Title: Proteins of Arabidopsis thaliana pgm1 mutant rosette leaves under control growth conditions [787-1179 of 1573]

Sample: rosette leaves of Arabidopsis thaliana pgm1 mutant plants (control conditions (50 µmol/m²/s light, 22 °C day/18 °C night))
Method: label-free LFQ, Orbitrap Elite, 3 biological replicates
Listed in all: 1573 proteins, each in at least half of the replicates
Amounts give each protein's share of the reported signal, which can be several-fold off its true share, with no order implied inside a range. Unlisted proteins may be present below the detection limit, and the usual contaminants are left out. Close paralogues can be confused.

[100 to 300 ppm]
AGAL3 Alpha-galactosidase 3
APK1 Adenylyl-sulfate kinase 1, chloroplastic
At1g50450 Saccharopine dehydrogenase
At1g70820 phosphoglucomutase, putative / glucose phosphomutase, putative
At2g36145 unknown protein
AT3G11400 eukaryotic translation initiation factor 3G1
At3g57050 Cystathionine beta-lyase, chloroplastic
AT4G39960.1 Molecular chaperone Hsp40/DnaJ family protein
AT5G14260 Rubisco methyltransferase family protein
AT5G62350.1 Plant invertase/pectin methylesterase inhibitor superfamily protein
CHLH Magnesium-chelatase subunit ChlH, chloroplastic
CTPA2 Carboxyl-terminal-processing peptidase 2, chloroplastic
CYTC-1 Cytochrome c-1
ENODL19 Early nodulin-like protein 19
FLA2 Fasciclin-like arabinogalactan protein 2
GLX2-2 Hydroxyacylglutathione hydrolase cytoplasmic
GSTL3 Glutathione S-transferase L3
KIN14A Kinesin-like protein KIN-14A
NTF2B Nuclear transport factor 2B
PDH-E1 ALPHA Pyruvate dehydrogenase E1 component subunit alpha-3, chloroplastic
petA Cytochrome f
RH3 DEAD-box ATP-dependent RNA helicase 3, chloroplastic
RPL7B Large ribosomal subunit protein uL30y

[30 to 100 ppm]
ABA2 Xanthoxin dehydrogenase
ABCF1 ABC transporter F family member 1
ABCG36 ABC transporter G family member 36
ABCI6 ABC transporter I family member 6, chloroplastic
ABCI7 Protein ABCI7, chloroplastic
accD Acetyl-coenzyme A carboxylase carboxyl transferase subunit beta, chloroplastic
ACLA-1/ACLA-2 ATP-citrate synthase alpha chain protein 1
ACLA-3 ATP-citrate synthase alpha chain protein 3
ACR12 ACT domain-containing protein ACR12
ACX1 Peroxisomal acyl-coenzyme A oxidase 1
ADF4/ADF1 Actin-depolymerizing factor 4
AER NADPH-dependent oxidoreductase 2-alkenal reductase
AGAL1 Alpha-galactosidase 1
AGD9 Probable ADP-ribosylation factor GTPase-activating protein AGD9
AHB2 Anaerobic nitrite reductase AHB2
AIM1 Peroxisomal fatty acid beta-oxidation multifunctional protein AIM1
AKR2B Ankyrin repeat domain-containing protein 2B
ALATS Alanine--tRNA ligase
ALDH10A8 Aminoaldehyde dehydrogenase ALDH10A8, chloroplastic
ALDH12A1 Delta-1-pyrroline-5-carboxylate dehydrogenase 12A1, mitochondrial
ALY2 THO complex subunit 4B
AMI1 Amidase 1
ANN4 Annexin D4
APR2 5'-adenylylsulfate reductase 2, chloroplastic
ARF1 ADP-ribosylation factor 1
ASN1 Asparagine synthetase [glutamine-hydrolyzing] 1
ASN2 Asparagine synthetase [glutamine-hydrolyzing] 2
AT1G01080 RNA-binding (RRM/RBD/RNP motifs) family protein
At1g07360/At2g29580 Zinc finger CCCH domain-containing protein 4
At1g07700 Thioredoxin-like 4, chloroplastic
At1g08110 Lactoylglutathione lyase
AT1G10590 Nucleic acid-binding, OB-fold-like protein
AT1G11930 Predicted pyridoxal phosphate-dependent enzyme, YBL036C type
At1g13690 (thale cress) hypothetical protein
AT1G15140.1 FAD/NAD(P)-binding oxidoreductase
At1g17220 Translation initiation factor IF-2, chloroplastic
AT1G21630 Calcium-binding EF hand family protein
At1g21680 DPP6 N-terminal domain-like protein
At1g24050 RNA-processing, Lsm domain
At1g24360 3-oxoacyl-[acyl-carrier-protein] reductase, chloroplastic
At1g26550 FKBP-like peptidyl-prolyl cis-trans isomerase family protein
AT1G29250.1 Alba DNA/RNA-binding protein
At1g29670 GDSL esterase/lipase At1g29670
At1g31160 HISTIDINE TRIAD NUCLEOTIDE-BINDING 2
At1g33810 unknown protein
AT1G36390.2 Co-chaperone GrpE family protein
At1g49750 Leucine-rich repeat (LRR) family protein
AT1G52510 alpha/beta-Hydrolases superfamily protein
At1g52670 Single hybrid motif superfamily protein
At1g54220 Dihydrolipoyllysine-residue acetyltransferase component 3 of pyruvate dehydrogenase complex, mitochondrial
AT1G56050.1 GTP-binding protein-related
At1g60000 RNA-binding (RRM/RBD/RNP motifs) family protein
At1g62640 Beta-ketoacyl-[acyl-carrier-protein] synthase III, chloroplastic
AT1G66070 Translation initiation factor eIF3 subunit
AT1G69510 cAMP-regulated phosphoprotein 19-related protein
AT1G70570 anthranilate phosphoribosyltransferase, putative
AT1G72880 Survival protein SurE-like phosphatase/nucleotidase
AT1G78150 unknown protein
AT1G80030 Molecular chaperone Hsp40/DnaJ family protein
At1g80480 plastid transcriptionally active 17
At2g02050 NADH dehydrogenase [ubiquinone] 1 beta subcomplex subunit 7
At2g05830 Methylthioribose-1-phosphate isomerase
At2g18110 Elongation factor 1-delta 2
At2g21390 Coatomer subunit alpha-2
AT2G26210 Ankyrin repeat family protein
At2g28790 Pathogenesis-related thaumatin superfamily protein
At2g30620/At1g06760 Histone H1.2
At2g31390/At1g06030/At1g06020 Probable fructokinase-1
AT2G32090.2 Lactoylglutathione lyase / glyoxalase I family protein
At2g33255 Haloacid dehalogenase-like hydrolase domain-containing protein At2g33255
AT2G34040 Apoptosis inhibitory protein 5 (API5)
At2g34460 Uncharacterized protein At2g34460, chloroplastic
At2g35010 Thioredoxin O1, mitochondrial
AT2G36410 Family of unknown function (DUF662)
At2g37500 Arginine biosynthesis bifunctional protein ArgJ, chloroplastic
At2g45300 3-phosphoshikimate 1-carboxyvinyltransferase, chloroplastic
AT3G08030 Protein of unknown function, DUF642
AT3G10020 unknown protein
AT3G11780 MD-2-related lipid recognition domain-containing protein / ML domain-containing protein
AT3G13060 evolutionarily conserved C-terminal region 5
At3g17940 Galactose mutarotase-like superfamily protein
At3g21360 Clavaminate synthase-like protein At3g21360
AT3G28300.1 Protein of unknown function (DUF677)
AT3G29185 Domain of unknown function (DUF3598)
AT3G44620 protein tyrosine phosphatases
At3g47590 alpha/beta-Hydrolases superfamily protein
At3g51890 Clathrin light chain 3
At3g53560 Tetratricopeptide repeat (TPR)-like superfamily protein
At3g53970 Probable proteasome inhibitor
At3g59840 unknown protein
AT3G60340 alpha/beta-Hydrolases superfamily protein
At3g61260 Uncharacterized protein At3g61260
AT3G61820.1 Eukaryotic aspartyl protease family protein
At4g09670 Uncharacterized oxidoreductase At4g09670
At4g10320 Isoleucine--tRNA ligase, cytoplasmic
At4g11175 Translation initiation factor IF-1, chloroplastic
At4g13360 3-hydroxyisobutyryl-CoA hydrolase-like protein 3, mitochondrial
At4g13780 Methionine--tRNA ligase, cytoplasmic
At4g15545 Uncharacterized protein At4g15545
At4g17830 Acetylornithine deacetylase
At4g18930 Cyclic phosphodiesterase
AT4G19880 Glutathione S-transferase family protein
AT4G20760.1 NAD(P)-binding Rossmann-fold superfamily protein
At4g25900 Galactose mutarotase-like superfamily protein
At4g27700 Rhodanese-like domain-containing protein 14, chloroplastic
At4g28400 Probable protein phosphatase 2C 58
At4g29120 Probable 3-hydroxyisobutyrate dehydrogenase-like 1, mitochondrial
At4g30620 Nucleoid-associated protein At4g30620, chloroplastic
AT4G31530 NAD(P)-binding Rossmann-fold superfamily protein
At4g33500 Probable protein phosphatase 2C 62
At4g34450 Coatomer subunit gamma
AT5G03660 Family of unknown function (DUF662)
At5g05010 Coatomer subunit delta
AT5G08060.1 unknown protein
At5g13850 Nascent polypeptide-associated complex subunit alpha-like protein 3
At5g13980 Probable alpha-mannosidase At5g13980
At5g16450 Putative 4-hydroxy-4-methyl-2-oxoglutarate aldolase 2
AT5G17530 phosphoglucosamine mutase family protein
At5g18400 Anamorsin homolog
At5g19370 Rhodanese-like/PpiC domain-containing protein 12, chloroplastic
AT5G20950 Glycosyl hydrolase family protein
At5g24490 30S ribosomal protein, putative
AT5G25754 RNA polymerase I-associated factor PAF67
At5g27470 Serine--tRNA ligase, cytoplasmic
At5g40450 unknown protein
AT5G43960.2 Nuclear transport factor 2 (NTF2) family protein with RNA binding (RRM-RBD-RNP motifs) domain
AT5G44020.1 HAD superfamily, subfamily IIIB acid phosphatase
AT5G44720 Molybdenum cofactor sulfurase family protein
At5g47030 ATP synthase subunit delta', mitochondrial
At5g47840 Adenylate kinase 2, chloroplastic
At5g47890 NADH dehydrogenase [ubiquinone] 1 alpha subcomplex subunit 2
At5g48480 Uncharacterized protein At5g48480
At5g50100 Uncharacterized protein At5g50100, chloroplastic
At5g52960 unknown protein
AT5G53620 unknown protein
At5g53850 Probable bifunctional methylthioribulose-1-phosphate dehydratase/enolase-phosphatase E1
At5g64270 splicing factor, putative
At5g65840 Thioredoxin superfamily protein
atpF ATP synthase subunit b, chloroplastic
BCAT4 Methionine aminotransferase BCAT4
BG2 Glucan endo-1,3-beta-glucosidase, acidic isoform
BGAL8 Beta-galactosidase 8
BGLU44/BGLU43 Beta-glucosidase 44
BIP2 Heat shock 70 kDa protein BIP2
BOB1 Protein BOBBER 1
BOLA4 Protein BOLA4, chloroplastic/mitochondrial
CAD5 Cinnamyl alcohol dehydrogenase 5
CATHB3 Cathepsin B-like protease 3
CBR2 NADH-cytochrome b5 reductase-like protein
CCD1 Carotenoid 9,10(9',10')-cleavage dioxygenase 1
CCT6B/CCT6A T-complex protein 1 subunit zeta 2
CHC2 Clathrin heavy chain 2
CHLD Magnesium-chelatase subunit ChlD, chloroplastic
CLPF Clp protease adapter protein ClpF, chloroplastic
CLPP3 ATP-dependent Clp protease proteolytic subunit 3, chloroplastic
CLPR2 ATP-dependent Clp protease proteolytic subunit-related protein 2, chloroplastic
CLPR4 ATP-dependent Clp protease proteolytic subunit-related protein 4, chloroplastic
CML14 Probable calcium-binding protein CML14
COR47 Dehydrin COR47
COX5B-1 Cytochrome c oxidase subunit 5b-1, mitochondrial
CP31A 31 kDa ribonucleoprotein, chloroplastic
CPN60B3 Chaperonin 60 subunit beta 3, chloroplastic
CRK9/CRK8 Putative cysteine-rich receptor-like protein kinase 9
CRT3 Calreticulin-3
CSY3 Citrate synthase 3, peroxisomal
CYTB5-D Cytochrome B5 isoform D
CYTB5-E Cytochrome b5 isoform E
DAPB1/DAPB2 4-hydroxy-tetrahydrodipicolinate reductase 1, chloroplastic
DEGP2 Protease Do-like 2, chloroplastic
DHQS 3-dehydroquinate synthase, chloroplastic
DHS2 Phospho-2-dehydro-3-deoxyheptonate aldolase 2, chloroplastic
DJ1B Protein DJ-1 homolog B
DRP1A Phragmoplastin DRP1A
DRP2A Dynamin-2A
DVR Divinyl chlorophyllide a 8-vinyl-reductase, chloroplastic
E1 ALPHA Pyruvate dehydrogenase E1 component subunit alpha-1, mitochondrial
EIF4A3 Eukaryotic initiation factor 4A-III homolog
EIF4B2 Eukaryotic translation initiation factor 4B2
EIF4B3 Eukaryotic translation initiation factor 4B3
EIF6-2 Eukaryotic translation initiation factor 6-2
ELF5A-3 Eukaryotic translation initiation factor 5A-3
EMB3003 Dihydrolipoyllysine-residue acetyltransferase component 5 of pyruvate dehydrogenase complex, chloroplastic
EMB3004 Bifunctional 3-dehydroquinate dehydratase/shikimate dehydrogenase, chloroplastic
EML Embryogenesis-like protein
ENO3 Cytosolic enolase 3
EPSIN1 Clathrin interactor EPSIN 1
FAB2 Stearoyl-[acyl-carrier-protein] 9-desaturase 7, chloroplastic
FAH Fumarylacetoacetase
FKBP12 Peptidyl-prolyl cis-trans isomerase FKBP12
FKBP16-1 Peptidyl-prolyl cis-trans isomerase FKBP16-1, chloroplastic
FKBP20-2 Peptidyl-prolyl cis-trans isomerase FKBP20-2, chloroplastic
FKFBP 6-phosphofructo-2-kinase/fructose-2,6-bisphosphatase
FLA8 Fasciclin-like arabinogalactan protein 8
FMT Clustered mitochondria protein
FREE1 Protein FREE1
FTRA2 Ferredoxin-thioredoxin reductase subunit A2, chloroplastic
FTSZ2-1 Cell division protein FtsZ homolog 2-1, chloroplastic
G6PD5 Glucose-6-phosphate 1-dehydrogenase 5, cytoplasmic
GAL1 Galactokinase
GAPCP1/GAPCP2 Glyceraldehyde-3-phosphate dehydrogenase GAPCP1, chloroplastic
GATA Glutamyl-tRNA(Gln) amidotransferase subunit A, chloroplastic/mitochondrial
GATC Glutamyl-tRNA(Gln) amidotransferase subunit C, chloroplastic/mitochondrial
GDH2 Glutamate dehydrogenase 2
GDI1 Guanosine nucleotide diphosphate dissociation inhibitor 1
GGP1 Gamma-glutamyl peptidase 1
GLL23 Inactive GDSL esterase/lipase-like protein 23
GLO2 Glycolate oxidase 2
GLT1 Glutamate synthase 1 [NADH], chloroplastic
GRXS15 Monothiol glutaredoxin-S15, mitochondrial
GRXS16 Bifunctional monothiol glutaredoxin-S16, chloroplastic
GRXS17 Monothiol glutaredoxin-S17
GSL-OH Probable 2-oxoacid dependent dioxygenase
GSTU16 Glutathione S-transferase U16
GUN4 Tetrapyrrole-binding protein, chloroplastic
GWD1 Alpha-glucan water dikinase 1, chloroplastic
GWD3 Phosphoglucan, water dikinase, chloroplastic
HCF101 Fe-S cluster assembly factor HCF101, chloroplastic
HISN1B ATP phosphoribosyltransferase 2, chloroplastic
HISN8 Histidinol dehydrogenase, chloroplastic
HSK Homoserine kinase
HSP70-17 Heat shock 70 kDa protein 17
HSP90-6 Heat shock protein 90-6, mitochondrial
IMPA2 Importin subunit alpha-2
IPS1/IPS3 Inositol-3-phosphate synthase isozyme 1
ISA3 Isoamylase 3, chloroplastic
ISPE 4-diphosphocytidyl-2-C-methyl-D-erythritol kinase, chloroplastic
KAS2 3-oxoacyl-[acyl-carrier-protein] synthase II, chloroplastic
KTI5 Kunitz trypsin inhibitor 5
LEC Lectin-like protein LEC
LESV Protein LIKE EARLY STARVATION, chloroplastic
LLP Lectin-like protein
LTPG1 Non-specific lipid transfer protein GPI-anchored 1
LYSA2/LYSA1 Diaminopimelate decarboxylase 2, chloroplastic
MAP70.4 Microtubule-associated protein 70-4
MENB 1,4-dihydroxy-2-naphthoyl-CoA synthase, peroxisomal
MLP28 MLP-like protein 28
MMT1 Methionine S-methyltransferase
MORF8 Multiple organellar RNA editing factor 8, chloroplastic/mitochondrial
MOS11 Protein MODIFIER OF SNC1 11
MPA1 Puromycin-sensitive aminopeptidase
MS2 5-methyltetrahydropteroyltriglutamate--homocysteine methyltransferase 2
NAD-ME1 NAD-dependent malic enzyme 1, mitochondrial
NAD-ME2 NAD-dependent malic enzyme 2, mitochondrial
ndhM NAD(P)H-quinone oxidoreductase subunit M, chloroplastic
ndhO NAD(P)H-quinone oxidoreductase subunit O, chloroplastic
ndhU NAD(P)H-quinone oxidoreductase subunit U, chloroplastic
NEET CDGSH iron-sulfur domain-containing protein NEET
NLP3 Omega-amidase, chloroplastic
NMT1 Glycylpeptide N-tetradecanoyltransferase 1
NMT2 Phosphoethanolamine N-methyltransferase 2
NSP1/NSP4 Thiohydroximate-O-sulfate sulfur/sulfate-lyase (nitrile-forming) NSP1
NUA Nuclear-pore anchor
NUDT26 Nudix hydrolase 26, chloroplastic
NUDT3 Nudix hydrolase 3
NUP50A Nuclear pore complex protein NUP50A
OPR1 12-oxophytodienoate reductase 1
OPR3 12-oxophytodienoate reductase 3
ORP3C Oxysterol-binding protein-related protein 3C
OVA3 Glutamate--tRNA ligase, chloroplastic/mitochondrial
OVA4 Tryptophan--tRNA ligase, chloroplastic/mitochondrial
OVA6 Proline--tRNA ligase, chloroplastic/mitochondrial
PAE12 Pectin acetylesterase 12
PAG1 Proteasome subunit alpha type-3
PAPP5 Serine/threonine-protein phosphatase 5
PATL4 Patellin-4
PBG1 Proteasome subunit beta type-4
PCK1 Phosphoenolpyruvate carboxykinase (ATP) 1
PCS1 Glutathione gamma-glutamylcysteinyltransferase 1
PDF1B Peptide deformylase 1B, chloroplastic/mitochondrial
PER12 Peroxidase 12
PEX14 Peroxisomal membrane protein PEX14
PFD3 Prefoldin subunit 3
PFP-ALPHA1 Pyrophosphate--fructose 6-phosphate 1-phosphotransferase subunit alpha 1
PHB3/PHB4 Prohibitin-3, mitochondrial
PIFI Protein POST-ILLUMINATION CHLOROPHYLL FLUORESCENCE INCREASE, chloroplastic
PMD2 Peroxisomal and mitochondrial division factor 2
PMI1 Protein PLASTID MOVEMENT IMPAIRED 1
PMM Phosphomannomutase
PNSB2 Photosynthetic NDH subunit of subcomplex B 2, chloroplastic
PNSL2 Photosynthetic NDH subunit of lumenal location 2, chloroplastic
PP2AA1 Serine/threonine-protein phosphatase 2A 65 kDa regulatory subunit A alpha isoform
PROC1 Pyrroline-5-carboxylate reductase
PRXIIB Peroxiredoxin-2B
PSA3 Photosystem I assembly factor PSA3, chloroplastic
PSAF Photosystem I reaction center subunit III, chloroplastic
PSAT2 Phosphoserine aminotransferase 2, chloroplastic
PTAC5 Protein disulfide isomerase pTAC5, chloroplastic
PUR5 Phosphoribosylformylglycinamidine cyclo-ligase, chloroplastic
PURA1 Transcription factor Pur-alpha 1
PYL1 Abscisic acid receptor PYL1
PYR1 Abscisic acid receptor PYR1
PYRB Aspartate carbamoyltransferase, chloroplastic
QCR6-1 Cytochrome b-c1 complex subunit 6-1, mitochondrial
RAD23C Ubiquitin receptor RAD23c
RAF1.1 Rubisco accumulation factor 1.1, chloroplastic
RANGAP1 RAN GTPase-activating protein 1
RBCX2 Chaperonin-like RbcX protein 2, chloroplastic
RBG5 Glycine-rich RNA-binding protein 5, mitochondrial
RD21B Probable cysteine protease RD21B
REC1 Protein REDUCED CHLOROPLAST COVERAGE 1
REC2 Protein REDUCED CHLOROPLAST COVERAGE 2
RH11 DEAD-box ATP-dependent RNA helicase 11
RH38 DEAD-box ATP-dependent RNA helicase 38
RHM1 Trifunctional UDP-glucose 4,6-dehydratase/UDP-4-keto-6-deoxy-D-glucose 3,5-epimerase/UDP-4-keto-L-rhamnose-reductase RHM1
RNJ Ribonuclease J
RPI2 Probable ribose-5-phosphate isomerase 2
RPL10 Large ribosomal subunit protein uL10c
RPL10AA/RPL10AB/RPL10AC Large ribosomal subunit protein uL1z
RPL13AA/RPL13AC Large ribosomal subunit protein uL13z
RPL17A/RPL17B Large ribosomal subunit protein uL22z
RPL23A Large ribosomal subunit protein uL14x/uL14z/uL14y
RPL27C/RPL27B Large ribosomal subunit protein eL27x
RPL38A Large ribosomal subunit protein eL38z/eL38y
RPL5A Large ribosomal subunit protein uL18z
RPL6B/RPL6C Large ribosomal subunit protein eL6y
RPL8A Large ribosomal subunit protein uL2z
RPN10 26S proteasome non-ATPase regulatory subunit 4 homolog
RPN11 26S proteasome non-ATPase regulatory subunit 14 homolog
RPN5A 26S proteasome non-ATPase regulatory subunit 12 homolog A
RPS13B Small ribosomal subunit protein uS15y
RPS17C/RPS17B/RPS17D/… Small ribosomal subunit protein eS17x
RPS2C Small ribosomal subunit protein uS5x
RPS6B/RPS6A Small ribosomal subunit protein eS6y
RZ1A Glycine-rich RNA-binding protein RZ1A
SBP1 Selenium-binding protein 1
SBT3.13 Subtilisin-like protease SBT3.13
SCPL34 Serine carboxypeptidase-like 34
SCPL8 Serine carboxypeptidase-like 8
SDRA Short-chain dehydrogenase/reductase SDRA
SEC31B Protein transport protein SEC31 homolog B
SECA1 Protein translocase subunit SECA1, chloroplastic
SGT1A Protein SGT1 homolog A
SHM2 Serine hydroxymethyltransferase 2, mitochondrial
SKIP SNW/SKI-interacting protein
SKL2 Probable inactive shikimate kinase like 2, chloroplastic
SKP1B SKP1-like protein 1B
SOQ1 Protein SUPPRESSOR OF QUENCHING 1, chloroplastic
SOT16 Cytosolic sulfotransferase 16
SOT18 Cytosolic sulfotransferase 18
SPDSYN1 Spermidine synthase 1
SPP2 Probable sucrose-phosphatase 2
SS1 Starch synthase 1, chloroplastic/amyloplastic
SSU2 3-isopropylmalate dehydratase small subunit 2
SSU3 3-isopropylmalate dehydratase small subunit 3
SUMO1 Small ubiquitin-related modifier 1
TFCA Tubulin-folding cofactor A
THIC Phosphomethylpyrimidine synthase, chloroplastic
THRRS Threonine--tRNA ligase, mitochondrial 1
TIF3F1 Eukaryotic translation initiation factor 3 subunit F
TIF3H1 Eukaryotic translation initiation factor 3 subunit H
TOL1 TOM1-like protein 1
TS1 Threonine synthase 1, chloroplastic
TSA1 TSK-associating protein 1
TSB1/TSB2 Tryptophan synthase beta chain 1, chloroplastic
TSN1 Ribonuclease TUDOR 1
TWN2 Valine--tRNA ligase, mitochondrial 1
UBC36 Ubiquitin-conjugating enzyme E2 36
UMK3 UMP-CMP kinase 3
UPP Uracil phosphoribosyltransferase, chloroplastic
VCS Enhancer of mRNA-decapping protein 4
VDAC3 Mitochondrial outer membrane protein porin 3
VHA-C V-type proton ATPase subunit C
VHA-F V-type proton ATPase subunit F
VHA-H V-type proton ATPase subunit H
VLN2 Villin-2
VLN4 Villin-4
WLIM1 LIM domain-containing protein WLIM1
YchF1 Obg-like ATPase 1
ZEP Zeaxanthin epoxidase, chloroplastic
ZFN1 Zinc finger CCCH domain-containing protein 33